Transducin beta 2 protein (APZ42_020565), Daphnia magna

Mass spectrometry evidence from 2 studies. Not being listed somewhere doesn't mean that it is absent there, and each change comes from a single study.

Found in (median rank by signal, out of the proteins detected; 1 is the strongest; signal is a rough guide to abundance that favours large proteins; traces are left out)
  gut; #1300 of 5000 (1 study)
  whole organism; #1100 of 2300 (1 study)
  whole body; #2000 of 4400 (1 study)